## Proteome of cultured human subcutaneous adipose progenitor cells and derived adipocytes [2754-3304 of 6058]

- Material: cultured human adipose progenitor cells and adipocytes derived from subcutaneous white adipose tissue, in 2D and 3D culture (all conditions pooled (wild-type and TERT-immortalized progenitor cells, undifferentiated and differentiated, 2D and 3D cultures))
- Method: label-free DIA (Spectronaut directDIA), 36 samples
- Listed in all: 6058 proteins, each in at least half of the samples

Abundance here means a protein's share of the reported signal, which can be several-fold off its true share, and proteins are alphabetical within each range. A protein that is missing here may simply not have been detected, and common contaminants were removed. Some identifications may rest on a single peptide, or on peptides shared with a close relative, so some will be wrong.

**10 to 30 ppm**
Gene name	Protein
AACS	Acetoacetyl-CoA synthetase
AAMP	Angio-associated migratory cell protein
AARSD1	Alanyl-tRNA editing protein Aarsd1
AASDHPPT	L-aminoadipate-semialdehyde dehydrogenase-phosphopantetheinyl transferase
AATF	Protein AATF
ABAT	4-aminobutyrate aminotransferase, mitochondrial
ABCB10	ATP-binding cassette sub-family B member 10, mitochondrial
ABCF3	ATP-binding cassette sub-family F member 3
ABHD4	(Lyso)-N-acylphosphatidylethanolamine lipase
ACAP2	Arf-GAP with coiled-coil, ANK repeat and PH domain-containing protein 2
ACBD6	Acyl-CoA-binding domain-containing protein 6
ACOX2	Peroxisomal acyl-coenzyme A oxidase 2
ADCK1	AarF domain-containing protein kinase 1
ADPRS	ADP-ribosylhydrolase ARH3
AKAP17A	A-kinase anchor protein 17A
AKAP8L	A-kinase anchor protein 8-like
AKT1	RAC-alpha serine/threonine-protein kinase
AKT1S1	Proline-rich AKT1 substrate 1
ALDH1A1	Aldehyde dehydrogenase 1A1
ALPL	Alkaline phosphatase, tissue-nonspecific isozyme
AMFR	E3 ubiquitin-protein ligase AMFR
ANGPTL2	Angiopoietin-related protein 2
ANKZF1	tRNA endonuclease ANKZF1
ANTXR2	Anthrax toxin receptor 2
ANXA3	Annexin A3
APOD	Apolipoprotein D
APPL1	DCC-interacting protein 13-alpha
ARIH1	E3 ubiquitin-protein ligase ARIH1
ARMC10	Armadillo repeat-containing protein 10
ARPC1A	Actin-related protein 2/3 complex subunit 1A
ARRB1	Beta-arrestin-1
ARSB	Arylsulfatase B
ASCC2	Activating signal cointegrator 1 complex subunit 2
ATG16L1	Autophagy-related protein 16-1
ATG7	Ubiquitin-like modifier-activating enzyme ATG7
ATP6AP2	Renin receptor
ATP6V1G1	V-type proton ATPase subunit G 1
B3GLCT	Beta-1,3-glucosyltransferase
B4GALT1	Beta-1,4-galactosyltransferase 1
BAD	Bcl2-associated agonist of cell death
BAZ1B	Tyrosine-protein kinase BAZ1B
BCAS2	Pre-mRNA-splicing factor SPF27
BCLAF1	Bcl-2-associated transcription factor 1
BDH1	D-beta-hydroxybutyrate dehydrogenase, mitochondrial
BECN1	Beclin-1
BET1L	BET1-like protein
BLOC1S3	Biogenesis of lysosome-related organelles complex 1 subunit 3
BLOC1S5	Biogenesis of lysosome-related organelles complex 1 subunit 5
BOD1	Biorientation of chromosomes in cell division protein 1
BOP1	Ribosome biogenesis protein BOP1
BORCS7	BLOC-1-related complex subunit 7
BPGM	Bisphosphoglycerate mutase
BTD	Biotinidase
C11orf98	Uncharacterized protein C11orf98
C3orf38	Uncharacterized protein C3orf38
C6orf47	Uncharacterized protein C6orf47
C8orf33	UPF0488 protein C8orf33
CAB39	Calcium-binding protein 39
CALCOCO1	Calcium-binding and coiled-coil domain-containing protein 1
CAMKK2	Calcium/calmodulin-dependent protein kinase kinase 2
CAMLG	Guided entry of tail-anchored proteins factor CAMLG
CASP1	Caspase-1
CBX5	Chromobox protein homolog 5
CCDC6	Coiled-coil domain-containing protein 6
CCDC97	Coiled-coil domain-containing protein 97
CCM2	Cerebral cavernous malformations 2 protein
CCZ1B/CCZ1	Vacuolar fusion protein CCZ1 homolog B
CD2AP	CD2-associated protein
CD9	CD9 antigen
CDC42EP4	Cdc42 effector protein 4
CDK5	Cyclin-dependent kinase 5
CDK5RAP3	CDK5 regulatory subunit-associated protein 3
CELF1	Isoform of Q92879, CUG triplet repeat, RNA binding protein 1, isoform CRA_c
CEP170	Centrosomal protein of 170 kDa
CETN2	Centrin-2
CFL2	Cofilin-2
CGGBP1	CGG triplet repeat-binding protein 1
CIRBP	Cold-inducible RNA-binding protein
CLYBL	Citramalyl-CoA lyase, mitochondrial
CNN2	Calponin-2
COG1	Conserved oligomeric Golgi complex subunit 1
COG6	Conserved oligomeric Golgi complex subunit 6
COL5A1	Collagen alpha-1(V) chain
COMMD3	COMM domain-containing protein 3
COMMD5	COMM domain-containing protein 5
COMT	Catechol O-methyltransferase
COX17	Cytochrome c oxidase copper chaperone
CPS1	Carbamoyl-phosphate synthase [ammonia], mitochondrial
CPSF3	Cleavage and polyadenylation specificity factor subunit 3
CRELD2	Protein disulfide isomerase CRELD2
CRLF3	Cytokine receptor-like factor 3
CSTF1	Cleavage stimulation factor subunit 1
CSTF2	Cleavage stimulation factor subunit 2
CTHRC1	Collagen triple helix repeat-containing protein 1
CTNNBL1	Beta-catenin-like protein 1
CTSL	Procathepsin L
CUL4A	Cullin-4A
CYB561D2	Transmembrane reductase CYB561D2
DBNL	Drebrin-like protein
DCTN6	Dynactin subunit 6
DCUN1D3	DCN1-like protein 3
DCUN1D5	DCN1-like protein 5
DDR2	Discoidin domain-containing receptor 2
DDX28	Probable ATP-dependent RNA helicase DDX28
DDX39A	ATP-dependent RNA helicase DDX39A
DDX41	Probable ATP-dependent RNA helicase DDX41
DENND4C	DENN domain-containing protein 4C
DHRS1	Dehydrogenase/reductase SDR family member 1
DHRS7B	Dehydrogenase/reductase SDR family member 7B
DHX30	ATP-dependent RNA helicase DHX30
DHX36	ATP-dependent DNA/RNA helicase DHX36
DIMT1	Dimethyladenosine transferase
DNAJB2	DnaJ homolog subfamily B member 2
DNAJB4	DnaJ homolog subfamily B member 4
DNAJC10	DnaJ homolog subfamily C member 10
DNASE2	Deoxyribonuclease-2-alpha
DOCK7	Dedicator of cytokinesis protein 7
DOCK9	Dedicator of cytokinesis protein 9
DPP4	Dipeptidyl peptidase 4
DPP9	Dipeptidyl peptidase 9
DPY30	Protein dpy-30 homolog
DRG2	Developmentally-regulated GTP-binding protein 2
DTD1	D-aminoacyl-tRNA deacylase 1
DUSP23	Dual specificity protein phosphatase 23
EARS2	Nondiscriminating glutamyl-tRNA synthetase EARS2, mitochondrial
EEF1AKMT4/EEF1AKMT4-ECE2	EEF1A lysine methyltransferase 4
EHBP1	EH domain-binding protein 1
EIF2A	Eukaryotic translation initiation factor 2A
EIF2AK2	Interferon-induced, double-stranded RNA-activated protein kinase
EIF2B1	Translation initiation factor eIF2B subunit alpha
EIF3D	Eukaryotic translation initiation factor 3 subunit D
EIF4G3	Isoform of O43432, Eukaryotic translation initiation factor 4 gamma 3
EMC10	ER membrane protein complex subunit 10
ENDOG	Endonuclease G, mitochondrial
ENSEMBL:ENSBTAP00000018574	
ENSEMBL:ENSBTAP00000032840	
ENSG00000254692	ENSG00000254692 readthrough, Transmembrane 9 superfamily member
ENTPD5	Nucleoside diphosphate phosphatase ENTPD5
EPS15	Epidermal growth factor receptor substrate 15
ETFRF1	Electron transfer flavoprotein regulatory factor 1
EXOC2	Exocyst complex component 2
EXOSC3	Exosome complex component RRP40
F11R	Junctional adhesion molecule A
F8A1	40-kDa huntingtin-associated protein
FADD	FAS-associated death domain protein
FADS2	Acyl-CoA 6-desaturase
FADS3	Fatty acid desaturase 3
FAF1	FAS-associated factor 1
FAF2	FAS-associated factor 2
FAM114A1	Protein NOXP20
FAM135B	Protein FAM135B
FAM20B	Glycosaminoglycan xylosylkinase
FAM234A	Protein FAM234A
FAM241A	Uncharacterized protein FAM241A
FAM3A	Protein FAM3A
FAP	Prolyl endopeptidase FAP
FAR1	Fatty acyl-CoA reductase 1
FBXO22	F-box only protein 22
FDFT1	Squalene synthase
FIP1L1	Pre-mRNA 3'-end-processing factor FIP1
FLAD1	FAD synthase
FNTA	Protein farnesyltransferase/geranylgeranyltransferase type-1 subunit alpha
FRMD8	FERM domain-containing protein 8
FSTL1	Follistatin-related protein 1
FXR2	RNA-binding protein FXR2
G0S2	G0/G1 switch protein 2
GALT	Galactose-1-phosphate uridylyltransferase
GAMT	Guanidinoacetate N-methyltransferase
GAPVD1	GTPase-activating protein and VPS9 domain-containing protein 1
GBP1	Guanylate-binding protein 1
GBP2	Guanylate-binding protein 2
GCHFR	GTP cyclohydrolase 1 feedback regulatory protein
GCSH	Glycine cleavage system H protein, mitochondrial
GEMIN6	Gem-associated protein 6
GFM2	Ribosome-releasing factor 2, mitochondrial
GGA1	ADP-ribosylation factor-binding protein GGA1
GGACT	Gamma-glutamylaminecyclotransferase
GGPS1	Geranylgeranyl pyrophosphate synthase
GIT2	ARF GTPase-activating protein GIT2
GK	Glycerol kinase
GLRX2	Glutaredoxin-2, mitochondrial
GMPPA	Mannose-1-phosphate guanylyltransferase regulatory subunit alpha
GNB4	Guanine nucleotide-binding protein subunit beta-4
GNG5	Guanine nucleotide-binding protein G(I)/G(S)/G(O) subunit gamma-5
GNPNAT1	Glucosamine 6-phosphate N-acetyltransferase
GOLGA2	Golgin subfamily A member 2
GOLGA3	Golgin subfamily A member 3
GOLGA4	Golgin subfamily A member 4
GOLGA5	Golgin subfamily A member 5
GOLPH3L	Golgi phosphoprotein 3-like
GORASP1	Golgi reassembly-stacking protein 1
GOSR1	Golgi SNAP receptor complex member 1
GP1BA	Platelet glycoprotein Ib alpha chain
GPN1	GPN-loop GTPase 1
GRIPAP1	GRIP1-associated protein 1
GSK3B	Glycogen synthase kinase-3 beta
GTF2F2	General transcription factor IIF subunit 2
GTF2H3	General transcription factor IIH subunit 3
GTF2I	General transcription factor II-I
GTPBP6	Putative GTP-binding protein 6
GUF1	Translation factor GUF1, mitochondrial
HCFC1	Host cell factor 1
HMBS	Porphobilinogen deaminase
HMGN1	Non-histone chromosomal protein HMG-14
HNMT	Histamine N-methyltransferase
HNRNPH2	Heterogeneous nuclear ribonucleoprotein H2
HOOK2	Protein Hook homolog 2
HOOK3	Protein Hook homolog 3
HSD17B7	3-keto-steroid reductase/17-beta-hydroxysteroid dehydrogenase 7
HSPA12A	Heat shock 70 kDa protein 12A
HSPA4L	Heat shock 70 kDa protein 4L
HTATSF1	17S U2 SnRNP complex component HTATSF1
IFT27	Intraflagellar transport protein 27 homolog
IGF2BP3	Insulin-like growth factor 2 mRNA-binding protein 3
ILKAP	Integrin-linked kinase-associated serine/threonine phosphatase 2C
INF2	Inverted formin-2
IRS2	Insulin receptor substrate 2
ISCA1	Iron-sulfur cluster assembly 1 homolog, mitochondrial
ITFG1	T-cell immunomodulatory protein
ITGA2	Integrin alpha-2
ITPR1	Inositol 1,4,5-trisphosphate-gated calcium channel ITPR1
JPT2	Jupiter microtubule associated homolog 2
KCMF1	E3 ubiquitin-protein ligase KCMF1
KCNB1	Potassium voltage-gated channel subfamily B member 1
KCT2	Keratinocyte-associated transmembrane protein 2
KCTD21	BTB/POZ domain-containing protein KCTD21
KLB	Beta-klotho
KRT18	Keratin, type I cytoskeletal 18
KTI12	Protein KTI12 homolog
LAMB2	Laminin subunit beta-2
LAMTOR4	Ragulator complex protein LAMTOR4
LARP4B	La-related protein 4B
LDAH	Lipid droplet-associated hydrolase
LEMD2	LEM domain-containing protein 2
LMAN2L	VIP36-like protein
LRRFIP1	Leucine-rich repeat flightless-interacting protein 1
LSAMP	Limbic system-associated membrane protein
LSM7	U6 snRNA-associated Sm-like protein LSm7
LYRM4	LYR motif-containing protein 4
MACROH2A2	Core histone macro-H2A.2
MALSU1	Mitochondrial assembly of ribosomal large subunit protein 1
MAOB	Amine oxidase [flavin-containing] B
MAP1A	Isoform of P78559, Microtubule-associated protein 1A
MAP2K4	Dual specificity mitogen-activated protein kinase kinase 4
MAPDA	N6-Methyl-AMP deaminase
MAPRE2	Microtubule-associated protein RP/EB family member 2
MARS1	Methionine--tRNA ligase, cytoplasmic
MARS2	Methionine--tRNA ligase, mitochondrial
MCU	Calcium uniporter protein, mitochondrial
MCUB	Calcium uniporter regulatory subunit MCUb, mitochondrial
MEAK7	MTOR-associated protein MEAK7
METTL26	Methyltransferase-like 26
MFAP1	Microfibrillar-associated protein 1
MFN1	Mitofusin-1
MGAT2	Alpha-1,6-mannosyl-glycoprotein 2-beta-N-acetylglucosaminyltransferase
MICU1	Calcium uptake protein 1, mitochondrial
MIEF1	Mitochondrial ribosome and complex I assembly factor AltMIEF1
MIEN1	Migration and invasion enhancer 1
MINPP1	Multiple inositol polyphosphate phosphatase 1
MMP14	Matrix metalloproteinase-14
MMP2	72 kDa type IV collagenase
MOB1B/MOB1A	MOB kinase activator 1B
MOCS1	Molybdenum cofactor biosynthesis protein 1
MRPL57	Large ribosomal subunit protein mL63
MRPS30	Large ribosomal subunit protein mL65
MTFP1	Mitochondrial fission process protein 1
MTG1	Mitochondrial ribosome-associated GTPase 1
MTHFS	5-formyltetrahydrofolate cyclo-ligase
MTURN	Maturin
MTX3	Metaxin-3
MUL1	Mitochondrial ubiquitin ligase activator of NFKB 1
MYBBP1A	Myb-binding protein 1A
MYH11	Myosin-11
MYO1B	Unconventional myosin-Ib
NARS2	Asparaginyl-tRNA synthetase
NAV1	Neuron navigator 1
NCALD	Neurocalcin-delta
NCBP1	Nuclear cap-binding protein subunit 1
NCDN	Neurochondrin
NCKAP1	Nck-associated protein 1
NDUFAF1	Complex I intermediate-associated protein 30, mitochondrial
NDUFAF5	Arginine-hydroxylase NDUFAF5, mitochondrial
NDUFAF7	Protein arginine methyltransferase NDUFAF7, mitochondrial
NDUFB1	NADH dehydrogenase [ubiquinone] 1 beta subcomplex subunit 1
NFIX	Nuclear factor 1 X-type
NIBAN1	Protein Niban 1
NIP7	60S ribosome subunit biogenesis protein NIP7 homolog
NLN	Neurolysin, mitochondrial
NOB1	RNA-binding protein NOB1
NOL6	Nucleolar protein 6
NOL9	Polynucleotide 5'-hydroxyl-kinase NOL9
NOLC1	Nucleolar and coiled-body phosphoprotein 1
NOMO1	BOS complex subunit NOMO1
NOP53	Ribosome biogenesis protein NOP53
NRDC	Nardilysin
NSUN2	RNA cytosine C(5)-methyltransferase NSUN2
NT5C	5'(3')-deoxyribonucleotidase, cytosolic type
NT5C3A	Cytosolic 5'-nucleotidase 3A
NTPCR	Cancer-related nucleoside-triphosphatase
NUDT4	Diphosphoinositol polyphosphate phosphohydrolase 2
NUMB	Protein numb homolog
NUP58	Nucleoporin p58/p45
NXN	Nucleoredoxin
OAS1	2'-5'-oligoadenylate synthase 1
OCRL	Inositol polyphosphate 5-phosphatase OCRL
ODR4	Protein odr-4 homolog
OPA3	Optic atrophy 3 protein
ORMDL2	ORM1-like protein 2
ORMDL3	ORM1-like protein 3
OSBPL9	Oxysterol-binding protein-related protein 9
OSGEPL1	tRNA N6-adenosine threonylcarbamoyltransferase, mitochondrial
OTULIN	Ubiquitin thioesterase otulin
OXNAD1	Oxidoreductase NAD-binding domain-containing protein 1
PAAF1	Proteasomal ATPase-associated factor 1
PACS1	Phosphofurin acidic cluster sorting protein 1
PAFAH1B3	Platelet-activating factor acetylhydrolase IB subunit alpha1
PAK1IP1	p21-activated protein kinase-interacting protein 1
PANK4	4'-phosphopantetheine phosphatase
PARP4	Protein mono-ADP-ribosyltransferase PARP4
PARVB	Beta-parvin
PDCD10	Programmed cell death protein 10
PDLIM4	PDZ and LIM domain protein 4
PDPR	Pyruvate dehydrogenase phosphatase regulatory subunit, mitochondrial
PDS5B	Sister chromatid cohesion protein PDS5 homolog B
PDSS2	All trans-polyprenyl-diphosphate synthase PDSS2
PDXDC1	Pyridoxal-dependent decarboxylase domain-containing protein 1
PES1	Pescadillo homolog
PFKFB1	6-phosphofructo-2-kinase/fructose-2,6-bisphosphatase 1
PI4K2A	Phosphatidylinositol 4-kinase type 2-alpha
PICALM	Phosphatidylinositol-binding clathrin assembly protein
PIK3CA	Phosphatidylinositol 4,5-bisphosphate 3-kinase catalytic subunit alpha isoform
PIN4	Peptidyl-prolyl cis-trans isomerase NIMA-interacting 4
PIP4K2B	Phosphatidylinositol 5-phosphate 4-kinase type-2 beta
PIP4P1	Type 1 phosphatidylinositol 4,5-bisphosphate 4-phosphatase
PLA2G4A	Cytosolic phospholipase A2
PLCL1	Inactive phospholipase C-like protein 1
PLPP1	Phospholipid phosphatase 1
PNKD	Probable thioesterase PNKD
PNPLA8	Calcium-independent phospholipase A2-gamma
POFUT2	GDP-fucose protein O-fucosyltransferase 2
POLDIP3	Polymerase delta-interacting protein 3
POLG2	DNA polymerase subunit gamma-2
POLR2C	DNA-directed RNA polymerase II subunit RPB3
POLR2J/POLR2J2/POLR2J3	DNA-directed RNA polymerase II subunit RPB11-a
PPAT	Amidophosphoribosyltransferase
PPIG	Peptidyl-prolyl cis-trans isomerase G
PPIH	Peptidyl-prolyl cis-trans isomerase H
PPME1	Protein phosphatase methylesterase 1
PPP1R12C	Protein phosphatase 1 regulatory subunit 12C
PPP4R2	Serine/threonine-protein phosphatase 4 regulatory subunit 2
PQBP1	Polyglutamine-binding protein 1
PREPL	Prolyl endopeptidase-like
PRKCA	Protein kinase C alpha type
PRNP	Major prion protein
PROCR	Endothelial protein C receptor
PRORP	Mitochondrial ribonuclease P catalytic subunit
PRPF3	U4/U6 small nuclear ribonucleoprotein Prp3
PRPF31	U4/U6 small nuclear ribonucleoprotein Prp31
PRPF39	Pre-mRNA-processing factor 39
PRPF4	U4/U6 small nuclear ribonucleoprotein Prp4
PRXL2B	Prostamide/prostaglandin F synthase
PSMB9	Proteasome subunit beta type-9
PSMG3	Proteasome assembly chaperone 3
PTGR2	Prostaglandin reductase 2
PTPRA	Receptor-type tyrosine-protein phosphatase alpha
PUM3	Pumilio homolog 3
PXN	Paxillin
PYM1	Partner of Y14 and mago
PYROXD2	Pyridine nucleotide-disulfide oxidoreductase domain-containing protein 2
QPCTL	Glutaminyl-peptide cyclotransferase-like protein
QPRT	Nicotinate-nucleotide pyrophosphorylase [carboxylating]
RAB22A	Ras-related protein Rab-22A
RAB33B	Ras-related protein Rab-33B
RAB3A	Ras-related protein Rab-3A
RAB3GAP2	Rab3 GTPase-activating protein non-catalytic subunit
RAB4A	Ras-related protein Rab-4A
RABGAP1	Rab GTPase-activating protein 1
RABGGTB	Geranylgeranyl transferase type-2 subunit beta
RABL3	Rab-like protein 3
RABL6	Rab-like protein 6
RANBP3	Ran-binding protein 3
RBM12	RNA-binding protein 12
RBM12B	RNA-binding protein 12B
RBM14	RNA-binding protein 14
RBM26	RNA-binding protein 26
RBM28	RNA-binding protein 28
RBMS1	RNA-binding motif, single-stranded-interacting protein 1
RBX1	E3 ubiquitin-protein ligase RBX1
RETREG1	Reticulophagy regulator 1
REXO2	Oligoribonuclease, mitochondrial
RHEB	GTP-binding protein Rheb
RHOB	Rho-related GTP-binding protein RhoB
RHOT2	Mitochondrial Rho GTPase 2
RIMOC1	RAB7A-interacting MON1-CCZ1 complex subunit 1
RIPK1	Receptor-interacting serine/threonine-protein kinase 1
RNF114	E3 ubiquitin-protein ligase RNF114
RNF20	E3 ubiquitin-protein ligase BRE1A
RPL22L1	Ribosomal protein eL22-like
RPS10-NUDT3	RPS10-NUDT3 readthrough, Nudix hydrolase domain-containing protein
RPS6KB1	Ribosomal protein S6 kinase beta-1
RRP1	Ribosomal RNA processing protein 1 homolog A
RRP12	RRP12-like protein
RRP7A	Ribosomal RNA-processing protein 7 homolog A
RTCA	RNA 3'-terminal phosphate cyclase
RUFY1	RUN and FYVE domain-containing protein 1
RWDD1	RWD domain-containing protein 1
SAFB2	Scaffold attachment factor B2
SAP18	Histone deacetylase complex subunit SAP18
SART1	U4/U6.U5 tri-snRNP-associated protein 1
SART3	Spliceosome associated factor 3, U4/U6 recycling protein
SCAMP1	Secretory carrier-associated membrane protein 1
SDR39U1	Epimerase family protein SDR39U1
SEC24B	Protein transport protein Sec24B
SEH1L	Nucleoporin SEH1
SERPINB8	Serpin B8
SETD7	Histone-lysine N-methyltransferase SETD7
SFRP1	Secreted frizzled-related protein 1
SFXN4	Sideroflexin-4
SH3GLB2	Endophilin-B2
SIL1	Nucleotide exchange factor SIL1
SIRT5	NAD-dependent protein deacylase sirtuin-5, mitochondrial
SLC16A2	Monocarboxylate transporter 8
SLC19A2	Thiamine transporter 1
SLC1A3	Excitatory amino acid transporter 1
SLC25A46	Mitochondrial outer membrane protein SLC25A46
SLC29A1	Equilibrative nucleoside transporter 1
SLC30A1	Proton-coupled zinc antiporter SLC30A1
SLC35E1	Solute carrier family 35 member E1
SLC35F6	Solute carrier family 35 member F6
SLK	STE20-like serine/threonine-protein kinase
SLMAP	Sarcolemmal membrane-associated protein
SMARCA2	SWI/SNF-related matrix-associated actin-dependent regulator of chromatin subfamily A member 2
SMC1A	Structural maintenance of chromosomes protein 1A
SMIM26	Small integral membrane protein 26
SNRPB2	U2 small nuclear ribonucleoprotein B''
SNRPC	U1 small nuclear ribonucleoprotein C
SNW1	SNW domain-containing protein 1
SNX15	Sorting nexin-15
SNX27	Sorting nexin-27
SOD3	Extracellular superoxide dismutase [Cu-Zn]
SPART	Spartin
SPRYD7	SPRY domain-containing protein 7
SRC	Proto-oncogene tyrosine-protein kinase Src
SRR	Serine racemase
SRSF10	Serine/arginine-rich splicing factor 10
SRSF5	Serine/arginine-rich splicing factor 5
ST3GAL1	CMP-N-acetylneuraminate-beta-galactosamide-alpha-2,3-sialyltransferase 1
STAM2	Signal transducing adapter molecule 2
STAT2	Signal transducer and activator of transcription 2
STAT5B	Signal transducer and activator of transcription 5B
STAU2	Double-stranded RNA-binding protein Staufen homolog 2
STK24	Serine/threonine-protein kinase 24
STK3	Serine/threonine-protein kinase 3
STRN	Striatin
STX10	Syntaxin-10
STX18	Syntaxin-18
SUN1	SUN domain-containing protein 1
SUPT16H	FACT complex subunit SPT16
SUPT5H	Transcription elongation factor SPT5
SURF6	Surfeit locus protein 6
SVIL	Supervillin
SYNE1	Nesprin-1
SZRD1	SUZ RNA-binding domain-containing
TAGLN	Transgelin
TAP1	Antigen peptide transporter 1
TARS2	Threonine--tRNA ligase, mitochondrial
TBC1D10A	TBC1 domain family member 10A
TBC1D17	TBC1 domain family member 17
TBC1D5	TBC1 domain family member 5
TBCEL	Tubulin-specific chaperone cofactor E-like protein
TCERG1	Transcription elongation regulator 1
TENM4	Teneurin-4
TEX10	Testis-expressed protein 10
TFB2M	Dimethyladenosine transferase 2, mitochondrial
TFE3	Transcription factor E3
THOC5	THO complex subunit 5
TIGAR	Fructose-2,6-bisphosphatase TIGAR
TIMM29	Mitochondrial import inner membrane translocase subunit Tim29
TMA16	Translation machinery-associated protein 16
TMEM164	Transmembrane protein 164
TMEM214	Transmembrane protein 214
TMEM263	Transmembrane protein 263
TMEM87A	Transmembrane protein 87A
TMLHE	Trimethyllysine dioxygenase, mitochondrial
TNPO3	Transportin-3
TOR2A	Torsin-2A
TP53BP1	TP53-binding protein 1
TPMT	Thiopurine S-methyltransferase
TPRG1L	Tumor protein p63-regulated gene 1-like protein
TPST2	Protein-tyrosine sulfotransferase 2
TRA2A	Transformer-2 protein homolog alpha
TRAPPC1	Trafficking protein particle complex subunit 1
TRAPPC11	Trafficking protein particle complex subunit 11
TRAPPC6B	Trafficking protein particle complex subunit 6B
TRAPPC9	Trafficking protein particle complex subunit 9
TRIR	Telomerase RNA component interacting RNase
TRMT112	Multifunctional methyltransferase subunit TRM112-like protein
TSKU	Tsukushi
TSNAX	Translin-associated protein X
TSR1	Pre-rRNA-processing protein TSR1 homolog
TTC1	Tetratricopeptide repeat protein 1
TTC13	Tetratricopeptide repeat protein 13
TWF1	Twinfilin-1
UBA5	Ubiquitin-like modifier-activating enzyme 5
UBE2A	Ubiquitin-conjugating enzyme E2 A
UBE2H	Ubiquitin-conjugating enzyme E2 H
UBE2L6	Ubiquitin/ISG15-conjugating enzyme E2 L6
UBE2O	(E3-independent) E2 ubiquitin-conjugating enzyme
UBE2Z	Ubiquitin-conjugating enzyme E2 Z
UBL5	Ubiquitin-like protein 5
UBLCP1	Ubiquitin-like domain-containing CTD phosphatase 1
UBQLN2	Ubiquilin-2
UCK2	Uridine-cytidine kinase 2
UCKL1	Uridine-cytidine kinase-like 1
UNC45A	Protein unc-45 homolog A
UQCC4	Ubiquinol-cytochrome c reductase complex assembly factor 4
URI1	Unconventional prefoldin RPB5 interactor 1
USP10	Ubiquitin carboxyl-terminal hydrolase 10
UTP11	Probable U3 small nucleolar RNA-associated protein 11
UTP14A	U3 small nucleolar RNA-associated protein 14 homolog A
UTP15	U3 small nucleolar RNA-associated protein 15 homolog
VAMP3	Vesicle-associated membrane protein 3
VAMP4	Vesicle-associated membrane protein 4
VPS11	Isoform of Q9H270, Vacuolar protein sorting-associated protein 11 homolog
VPS18	Vacuolar protein sorting-associated protein 18 homolog
VPS26C	Vacuolar protein sorting-associated protein 26C
VPS33B	Vacuolar protein sorting-associated protein 33B
VPS35L	VPS35 endosomal protein-sorting factor-like
VPS41	Vacuolar protein sorting-associated protein 41 homolog
WASH3P/WASH2P	Putative WAS protein family homolog 3
WASHC3	WASH complex subunit 3
WASHC4	WASH complex subunit 4
WBP11	WW domain-binding protein 11
WDR13	WD repeat-containing protein 13
WDR18	WD repeat-containing protein 18
WDR3	WD repeat-containing protein 3
WDR46	WD repeat-containing protein 46
WDR48	WD repeat-containing protein 48
WDR5	WD repeat-containing protein 5
WDR55	WD repeat-containing protein 55
WIPF1	WAS/WASL-interacting protein family member 1
XPO7	Exportin-7
XPOT	Exportin-T
XRN2	5'-3' exoribonuclease 2
ZBTB8OS	Protein archease
ZC3H15	Zinc finger CCCH domain-containing protein 15
ZC3HAV1	Zinc finger CCCH-type antiviral protein 1
ZFR	Zinc finger RNA-binding protein
ZNRD2	Protein ZNRD2
ZRANB2	Zinc finger Ran-binding domain-containing protein 2
ZW10	Centromere/kinetochore protein zw10 homolog